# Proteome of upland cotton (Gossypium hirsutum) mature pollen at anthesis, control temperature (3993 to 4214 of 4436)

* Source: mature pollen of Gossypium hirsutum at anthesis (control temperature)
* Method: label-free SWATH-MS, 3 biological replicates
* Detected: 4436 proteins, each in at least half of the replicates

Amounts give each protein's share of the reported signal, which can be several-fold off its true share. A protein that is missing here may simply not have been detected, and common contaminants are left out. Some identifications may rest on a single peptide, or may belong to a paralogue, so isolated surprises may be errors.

G-box-binding factor 3 isoform X2 (LOC107945871) [A0A1U8N961]: 3.3 ppm; Protein disulfide-isomerase 5-3 (LOC107941987) [A0A1U8MW94]: 3.3 ppm; Cell division control protein 2 homolog D (LOC107916785) [A0A1U8KGQ5]: 3.3 ppm; RING-type E3 ubiquitin transferase (LOC107946848) [A0A1U8NFS4]: 3.3 ppm; 26S proteasome non-ATPase regulatory subunit 8 homolog A (LOC107928402) [A0A1U8LKR5]: 3.3 ppm; REF/SRPP-like protein At1g67360 (LOC107909842) [A0A1U8JRV9]: 3.3 ppm; Proteasome assembly chaperone 1 (LOC107887405) [A0A1U8HM54]: 3.3 ppm; Tubulin beta chain (LOC107888744) [B1PBV9]: 3.3 ppm; Caffeoyl CoA O-methyltransferase 2 (CCoAMOT2) [E3NZI8]: 3.3 ppm; GDSL esterase/lipase At5g03820 (LOC107905335) [A0A1U8JGP4]: 3.3 ppm; A0A1U8MF14: 3.3 ppm; T-complex protein 1 subunit eta (LOC107931196) [A0A1U8LYZ3]: 3.3 ppm; Eukaryotic translation initiation factor 4C (LOC107955045) [A0A1U8P4U8]: 3.3 ppm; spermidine synthase (LOC107886614) [A0A1U8HQ73]: 3.3 ppm; Protein PAT1 homolog isoform X1 (LOC107932667) [A0A1U8M099]: 3.3 ppm; 7-methyl-GTP pyrophosphatase isoform X3 (LOC107910188) [A0A1U8JYS8]: 3.3 ppm; WD repeat-containing protein 70 (LOC107925873) [A0A1U8LFE3]: 3.2 ppm; Target of rapamycin complex subunit LST8 (LOC107922480) [A0A1U8L3U9]: 3.2 ppm; signal peptidase I (LOC107907208) [A0A1U8JI34]: 3.2 ppm; Ribosome production factor 2 homolog (LOC107942119) [A0A1U8MWP2]: 3.2 ppm; cAMP-regulated phosphoprotein 19-related protein (LOC107929525) [A0A1U8LTB3]: 3.2 ppm; UDP-arabinopyranose mutase (LOC107952845) [A0A1U8NZZ5]: 3.2 ppm; glucan endo-1,3-beta-D-glucosidase (LOC107958279) [A0A1U8PE68]: 3.2 ppm; A0A1U8NUM0: 3.2 ppm; Lipoxygenase (LOC107906745) [A0A1U8JG87]: 3.2 ppm.
Uncharacterized protein (LOC107955238) [A0A1U8P5G0]: 3.2 ppm; 7-dehydrocholesterol reductase (LOC107930432) [Q2QCX7]: 3.2 ppm; Prolyl endopeptidase (LOC107917980) [A0A1U8KPL7]: 3.2 ppm; CBS domain-containing protein CBSX1, chloroplastic isoform X2 (LOC107931676) [A0A1U8LWZ5]: 3.2 ppm; Eukaryotic translation initiation factor 3 subunit G (LOC107950247) [A0A1U8NR51]: 3.2 ppm; Outer envelope pore protein 24A, chloroplastic (LOC107940079) [A0A1U8MQA6]: 3.2 ppm; GrpE protein homolog (LOC107924803) [A0A1U8LC04]: 3.2 ppm; Cytochrome P450 87A3 (LOC107929250) [A0A1U8LSC2]: 3.2 ppm; Superoxide dismutase [Cu-Zn] (LOC107906636) [A0A1U8JKH2]: 3.2 ppm; NADP-dependent glyceraldehyde-3-phosphate dehydrogenase (LOC107953798) [A0A1U8P0F6]: 3.2 ppm; PB1 domain-containing protein (LOC121202994) [A0A1U8PCM4]: 3.2 ppm; Probable NOT transcription complex subunit VIP2 isoform X5 (LOC107959074) [A0A1U8PJZ1]: 3.2 ppm; E3 ubiquitin-protein ligase KEG (LOC107958916) [A0A1U8PGN1]: 3.2 ppm; A0A1U8LGS3: 3.2 ppm; Serine/threonine-protein phosphatase (LOC107937214) [A0A1U8MIZ1]: 3.2 ppm; Ubiquitin carboxyl-terminal hydrolase MINDY-1 (LOC107930061) [A0A1U8LV50]: 3.1 ppm; A0A1U8JHP4: 3.1 ppm; Universal stress protein PHOS34 (LOC107894156) [A0A1U8I9H6]: 3.1 ppm; Outer envelope pore protein 24A, chloroplastic (LOC107905415) [A0A1U8JGX3]: 3.1 ppm; Protease Do-like 2, chloroplastic (LOC107936847) [A0A1U8MHS2]: 3.1 ppm; Zinc finger Ran-binding domain-containing protein 2 (LOC107942875) [A0A1U8N527]: 3.1 ppm; A0A1U8K8P7: 3.1 ppm; IAA-amino acid hydrolase ILR1-like 4 (LOC107907162) [A0A1U8JHZ1]: 3.1 ppm; Paired amphipathic helix protein Sin3-like 2 isoform X1 (LOC107893023) [A0A1U8ICI8]: 3.1 ppm; beta-ketoacyl-[acyl-carrier-protein] synthase I (D9J066): 3.1 ppm.
Protein KINESIN LIGHT CHAIN-RELATED 1 (LOC107924529) [A0A1U8L7E1]: 3.1 ppm; RNA polymerase II transcriptional coactivator KELP (LOC107950772) [A0A1U8NTD0]: 3.1 ppm; 6-phosphofructo-2-kinase/fructose-2, 6-bisphosphatase isoform X1 (LOC107963840) [A0A1U8PXE7]: 3.1 ppm; Protein transport protein sec16 (LOC107934089) [A0A1U8M535]: 3.1 ppm; 60S acidic ribosomal protein P1 (LOC107953005) [A0A1U8NXW5]: 3.1 ppm; Histone deacetylase HDT1 isoform X2 (LOC107942128) [A0A1U8N0H9]: 3.1 ppm; Mediator of RNA polymerase II transcription subunit 26 (LOC107950658) [A0A1U8NST4]: 3.1 ppm; UDP-glucose 6-dehydrogenase (UGD3) [D2WK25]: 3 ppm; 60S acidic ribosomal protein P0 (LOC107960342) [A0A1U8PLU2]: 3 ppm; Uncharacterized protein LOC107930173 (LOC107930173) [A0A1U8LUY7]: 3 ppm; Glycosyltransferase (LOC107942363) [A0A1U8N102]: 3 ppm; Ribulose-phosphate 3-epimerase (LOC107926357) [A0A1U8LDM1]: 3 ppm; Pro-apoptotic serine protease NMA111 (LOC107950433) [A0A1U8NPK0]: 3 ppm; Alpha-crystallin domain-containing protein 22.3 isoform X2 (LOC107899118) [A0A1U8IUY6]: 3 ppm; Dihydrolipoamide acetyltransferase component of pyruvate dehydrogenase complex (LOC107915775) [A0A1U8KIB7]: 3 ppm; Peroxidase (I3NMW7): 3 ppm; Probable polyol transporter 6 (LOC107901235) [A0A1U8IWY3]: 3 ppm; cytidine deaminase (LOC107932068) [A0A1U8LY62]: 3 ppm; Binding partner of ACD11 1 (LOC107950550) [A0A1U8NQ09]: 3 ppm; Glutathione S-transferase (LOC107899632) [A0A1U8IS16]: 3 ppm; A0A1U8L8X9: 3 ppm; 20 kDa chaperonin, chloroplastic isoform X1 (LOC107961637) [A0A1U8PPS6]: 3 ppm; 2-C-methyl-D-erythritol 2,4-cyclodiphosphate synthase (LOC107949505) [A0A1U8NKY9]: 3 ppm; 2-methylene-furan-3-one reductase (LOC107886583) [A0A1U8HJ15]: 2.9 ppm; Putative GTP-binding protein (Q6DXU0): 2.9 ppm.
KxDL motif-containing protein 1 (LOC107960181) [A0A1U8PNP0]: 2.9 ppm; Zerumbone synthase (LOC107934860) [A0A1U8M7S6]: 2.9 ppm; peptide-methionine (S)-S-oxide reductase (LOC107949682) [A0A1U8NLM1]: 2.9 ppm; A0A1U8J4Z5: 2.9 ppm; NHP2-like protein 1 (LOC107909217) [A0A1U8JPH3]: 2.9 ppm; AT-hook motif nuclear-localized protein (LOC107946743) [A0A1U8NFS6]: 2.9 ppm; GDP-mannose 3,5-epimerase 1 (LOC107899156) [A0A1U8IQD2]: 2.9 ppm; Eukaryotic translation initiation factor 4C (LOC107900933) [A0A1U8J1V2]: 2.9 ppm; LOW QUALITY PROTEIN: UDP-N-acetylmuramoylalanine--D-glutamate ligase (LOC107936155) [A0A1U8MBU8]: 2.9 ppm; Ribokinase (LOC107928375) [A0A1U8LKM5]: 2.9 ppm; Tubulin-specific chaperone A (LOC107963369) [A0A1U8PW82]: 2.9 ppm; Villin-2 (LOC107934027) [A0A1U8M510]: 2.9 ppm; Eukaryotic translation initiation factor 5A (LOC107951259) [A0A1U8NRW6]: 2.9 ppm; GBF-interacting protein 1-like isoform X2 (LOC107913857) [A0A1U8K6A5]: 2.9 ppm; U6 snRNA-associated Sm-like protein LSm4 (LOC107946085) [A0A1U8NCT6]: 2.9 ppm; Copper transport protein ATX1 (LOC107896296) [A0A1U8IFS0]: 2.9 ppm; Superoxide dismutase copper chaperone (LOC107926973) [A0A1U8LFK9]: 2.9 ppm; 5'-methylthioadenosine/S-adenosylhomocysteine nucleosidase (LOC107908676) [A0A1U8JT02]: 2.8 ppm; Protein TONNEAU 1b (LOC107930744) [A0A1U8LX18]: 2.8 ppm; A0A1U8JUF3: 2.8 ppm; Chalcone synthase (CHS5) [B5LXY1]: 2.8 ppm; LOW QUALITY PROTEIN: trafficking protein particle complex II-specific subunit 120 homolog (LOC107953757) [A0A1U8P0A6]: 2.8 ppm; Fra a 1-associated protein (LOC107928129) [A0A1U8LNP9]: 2.8 ppm; 60S ribosomal protein L12-3 (LOC107930650) [A0A1U8LX95]: 2.8 ppm; Protein RRP6-like 2 (LOC107913697) [A0A1U8K5Q4]: 2.8 ppm.
Lysine--tRNA ligase (LOC107914617) [A0A1U8KEE3]: 2.8 ppm; Bifunctional purine biosynthesis protein PurH (LOC107945295) [A0A1U8NAC2]: 2.8 ppm; A0A1U8P115: 2.8 ppm; Exosome complex component RRP41 homolog (LOC107923046) [A0A1U8L6H2]: 2.8 ppm; Photosynthetic NDH subunit of subcomplex B 2, chloroplastic (LOC107888432) [A0A1U8HPS5]: 2.8 ppm; Coatomer subunit gamma (LOC107927947) [A0A1U8LM82]: 2.8 ppm; A0A1U8IHB1: 2.8 ppm; asparagine--tRNA ligase (LOC107895466) [A0A1U8IK39]: 2.8 ppm; Nuclear pore complex protein NUP62 (LOC107912556) [A0A1U8K198]: 2.8 ppm; Large ribosomal subunit protein uL3c (LOC107893116) [A0A1U8ICL1]: 2.8 ppm; Nuclear transport factor 2 isoform X1 (LOC107912111) [A0A1U8K3U6]: 2.8 ppm; Protein DCL homolog, chloroplastic (LOC107958153) [A0A1U8PDQ2]: 2.7 ppm; 60S acidic ribosomal protein P0 (LOC107955164) [A0A1U8P582]: 2.7 ppm; A0A1U8HS58: 2.7 ppm; Probable beta-D-xylosidase 5 (LOC107945153) [A0A1U8N5W3]: 2.7 ppm; Multiple organellar RNA editing factor 8, chloroplastic/mitochondrial (LOC107948782) [A0A1U8NLL0]: 2.7 ppm; PHD finger protein ALFIN-LIKE (LOC107961649) [A0A1U8PS87]: 2.7 ppm; Photosystem II repair protein PSB27-H1, chloroplastic (LOC107932612) [A0A1U8M030]: 2.7 ppm; Uncharacterized hydrolase YugF (LOC107920044) [A0A1U8KRG6]: 2.7 ppm; Non-functional NADPH-dependent codeinone reductase 2 (LOC107909614) [A0A1U8JR30]: 2.7 ppm; Ubiquitin recognition factor in ER-associated degradation protein 1 isoform X1 (LOC107927951) [A0A1U8LN17]: 2.7 ppm; 40S ribosomal protein S8 (LOC107926334) [A0A1U8LDG7]: 2.7 ppm; Thylakoid lumenal 17.4 kDa protein, chloroplastic (LOC107890779) [A0A1U8I3M5]: 2.7 ppm; Protein transport protein SEC23 (LOC107887232) [A0A1U8HLH3]: 2.7 ppm; Cytochrome b5 (LOC107936222) [A0A1U8MC43]: 2.7 ppm.
Nucleolin 1 isoform X10 (LOC107920425) [A0A1U8KXV9]: 2.7 ppm; Uncharacterized protein (LOC107914590) [A0A1U8K942]: 2.7 ppm; Small ribosomal subunit biogenesis GTPase RsgA 1, mitochondrial isoform X1 (LOC107898631) [A0A1U8INC1]: 2.7 ppm; Histone H2A (LOC107895202) [A0A1U8IHV6]: 2.7 ppm; Oligouridylate-binding protein 1B isoform X1 (LOC107897416) [A0A1U8IR57]: 2.6 ppm; ATP-dependent Clp protease adapter protein CLPS1, chloroplastic (LOC107903784) [A0A1U8J547]: 2.6 ppm; alpha,alpha-trehalose-phosphate synthase (UDP-forming) (LOC107909640) [A0A1U8JR41]: 2.6 ppm; UTP--glucose-1-phosphate uridylyltransferase (LOC107891001) [A0A1U8I4H5]: 2.6 ppm; Uncharacterized protein At4g26450 isoform X2 (LOC107951363) [A0A1U8NV68]: 2.6 ppm; 26S proteasome regulatory subunit 6B homolog (LOC107920245) [A0A1U8KWA4]: 2.6 ppm; Golgin candidate 2 (LOC107931017) [A0A1U8LUM9]: 2.6 ppm; AT-hook motif nuclear-localized protein (LOC107900856) [A0A1U8IVG5]: 2.6 ppm; starch synthase (LOC107940767) [A0A1U8MSA8]: 2.6 ppm; Protein arginine methyltransferase NDUFAF7 (LOC107886854) [A0A1U8HK48]: 2.5 ppm; A0A1U8MBI1: 2.5 ppm; Protein transport protein Sec61 subunit gamma-like (LOC107937089) [A0A1U8MF53]: 2.5 ppm; glutathione transferase (LOC107891002) [A0A1U8I5U3]: 2.5 ppm; Phosphomannomutase (LOC107929190) [A0A1U8LS58]: 2.5 ppm; Exosome complex exonuclease RRP46 homolog (LOC107937951) [A0A1U8MI31]: 2.5 ppm; Uncharacterized protein At2g34160 (LOC107927777) [A0A1U8LMH7]: 2.5 ppm; Uncharacterized protein (LOC107899184) [A0A1U8IV75]: 2.5 ppm; PsbP domain-containing protein 6, chloroplastic (LOC107918501) [A0A1U8KS76]: 2.5 ppm; Inositol-1-monophosphatase (LOC107905996) [A0A1U8JJ08]: 2.5 ppm; Coatomer subunit gamma (LOC107908774) [A0A1U8JRY3]: 2.5 ppm; A0A1U8HWG7: 2.5 ppm.
Eukaryotic translation initiation factor NCBP (LOC107920746) [A0A1U8KUE8]: 2.5 ppm; A0A1U8PLK4: 2.5 ppm; A0A1U8IN20: 2.5 ppm; 2-oxoadipate dioxygenase/decarboxylase (LOC107919960) [A0A1U8KR10]: 2.5 ppm; A0A1U8NPJ2: 2.5 ppm; DNA replication licensing factor MCM5 (LOC107893417) [A0A1U8I6N3]: 2.5 ppm; Protein MEI2-like 1 (LOC107946885) [A0A1U8NCX1]: 2.5 ppm; Protein CURVATURE THYLAKOID 1B, chloroplastic (LOC107922952) [A0A1U8L1V1]: 2.5 ppm; CCR4-NOT transcription complex subunit 3 isoform X1 (LOC107888554) [A0A1U8HQ94]: 2.5 ppm; UPF0047 protein YjbQ (LOC107905710) [A0A1U8JC93]: 2.4 ppm; Leucine carboxyl methyltransferase 1 homolog (LOC107937420) [A0A1U8MJP0]: 2.4 ppm; Nascent polypeptide-associated complex subunit alpha-like protein 1 (LOC107896221) [A0A1U8IF77]: 2.4 ppm; DNA damage-repair/toleration protein DRT100 (LOC107906719) [A0A1U8JLV7]: 2.4 ppm; RING-type E3 ubiquitin transferase (LOC107949231) [A0A1U8NKD8]: 2.4 ppm; 60S ribosomal protein L31 isoform X2 (LOC107958738) [A0A1U8PFS0]: 2.4 ppm; Pectinesterase inhibitor 3 (LOC107958831) [A0A1U8PJ24]: 2.4 ppm; Single-stranded DNA-binding protein (LOC107913171) [A0A1U8K3V4]: 2.4 ppm; Ferredoxin-thioredoxin reductase, variable chain (LOC107909001) [A0A1U8JNJ6]: 2.4 ppm; Alkaline/neutral invertase (LOC107927959) [A0A1U8LJ01]: 2.4 ppm; 5-formyltetrahydrofolate cyclo-ligase-like protein COG0212 (LOC107922504) [A0A1U8L097]: 2.4 ppm; A0A1U8NZF8: 2.4 ppm; General transcription and DNA repair factor IIH subunit TFB1-1 (LOC107941978) [A0A1U8MZU3]: 2.4 ppm; Histone acetyltransferase KAT6A (LOC107948935) [A0A1U8NJ27]: 2.4 ppm; Protein SGT1 homolog (LOC107942356) [A0A1U8MXD4]: 2.3 ppm; ISWI chromatin-remodeling complex ATPase CHR11 (LOC107939655) [A0A1U8MSI3]: 2.3 ppm.
A0A3Q7ZZ41: 2.3 ppm; A0A1U8HU50: 2.3 ppm; Peptidyl-prolyl cis-trans isomerase (LOC107907507) [A0A1U8JJF3]: 2.3 ppm; LOW QUALITY PROTEIN: oligouridylate-binding protein 1 (LOC107932241) [A0A1U8LYT2]: 2.3 ppm; Germin-like protein (LOC107916297) [A0A1U8KJ48]: 2.3 ppm; Pyruvate kinase (LOC107915772) [A0A1U8KHK5]: 2.3 ppm; Syntaxin-132 (LOC107936317) [A0A1U8MG12]: 2.3 ppm; LOW QUALITY PROTEIN: polyadenylate-binding protein-interacting protein 12 (LOC107933510) [A0A1U8M344]: 2.3 ppm; Uncharacterized protein (LOC107929474) [A0A1U8LT58]: 2.3 ppm; Translocon-associated protein subunit beta (LOC107897297) [A0A1U8IJA8]: 2.3 ppm; Deoxynucleoside triphosphate triphosphohydrolase SAMHD1 homolog isoform X1 (LOC107909630) [A0A1U8JWR6]: 2.2 ppm; Ubiquitin-like modifier-activating enzyme 5 (LOC107913425) [A0A1U8KA19]: 2.2 ppm; DNA repair RAD52-like protein 2, chloroplastic isoform X1 (LOC107888517) [A0A1U8HQ21]: 2.2 ppm; glutathione transferase (GST) [B4XRA3]: 2.2 ppm; Splicing factor ESS-2 homolog (LOC107912607) [A0A1U8K5W1]: 2.2 ppm; A0A1U8NJ60: 2.2 ppm; NADPH-protochlorophyllide oxidoreductase (LOC107898942) [A0A1U8IVT3]: 2.2 ppm; Bifunctional dihydrofolate reductase-thymidylate synthase (LOC107928896) [A0A1U8LR30]: 2.2 ppm; Cytochrome b5 (LOC107950355) [A0A1U8NNW0]: 2.2 ppm; Probable polygalacturonase (LOC107927123) [A0A1U8LGD2]: 2.2 ppm; 5'-methylthioadenosine/S-adenosylhomocysteine nucleosidase (LOC107927941) [A0A1U8LN04]: 2.2 ppm; ATP-dependent Clp protease proteolytic subunit (LOC107945171) [A0A1U8N9S2]: 2.2 ppm; Tropinone reductase homolog (LOC107889646) [A0A1U8HUE5]: 2.2 ppm; Splicing factor U2af small subunit B (LOC107951030) [A0A1U8NRE7]: 2.1 ppm; Small ribosomal subunit protein mS23 (LOC107942617) [A0A1U8MYC1]: 2.1 ppm.
Carbonic anhydrase (LOC107959851) [A0A1U8PMD8]: 2.1 ppm; Mitochondrial fission 1 protein (LOC107945110) [A0A1U8N9K3]: 2.1 ppm; Peroxidase (LOC107913636) [A0A1U8KAZ9]: 2.1 ppm; Ferredoxin--nitrite reductase, chloroplastic (NiR) [F1A8F0]: 2.1 ppm; RGG repeats nuclear RNA binding protein A (LOC107890637) [A0A1U8HXA1]: 2.1 ppm; Coiled-coil domain-containing protein 12 (LOC107957362) [A0A1U8PAZ5]: 2.1 ppm; Intracellular protein transport protein USO1-like (LOC107950659) [A0A1U8NQB4]: 2.1 ppm; Pyruvate kinase (LOC107945865) [A0A1U8NCE5]: 2.1 ppm; Nuclear pore complex protein NUP155 (LOC107943466) [A0A1U8N4D2]: 2.1 ppm; A0A1U8N003: 2.1 ppm; Paramyosin (LOC107886536) [A0A1U8HIW2]: 2.1 ppm; ATP synthase subunit beta, chloroplastic (atpB) [H9LIA0]: 2.1 ppm; Serine/threonine-protein phosphatase (LOC107925655) [A0A1U8LFC3]: 2.1 ppm; Afadin- and alpha-actinin-binding protein isoform X2 (LOC107912354) [A0A1U8K547]: 2.1 ppm; Annexin (LOC107890867) [A0A1U8I5D0]: 2 ppm; Ras-related protein Rab11C (LOC107906582) [A0A1U8JKA8]: 2 ppm; Chlorophyll a-b binding protein, chloroplastic (LOC107954744) [A0A1U8P6G4]: 2 ppm; Mediator of RNA polymerase II transcription subunit 27 (LOC107928222) [A0A1U8LJZ6]: 2 ppm; Cell division topological specificity factor homolog, chloroplastic (LOC107946389) [A0A1U8NEA8]: 2 ppm; Peptidyl-prolyl cis-trans isomerase (LOC107898587) [A0A1U8IUI3]: 2 ppm; A0A1U8HI05: 2 ppm; Non-specific lipid transfer protein GPI-anchored 6 (LOC107925926) [A0A1U8LC72]: 2 ppm.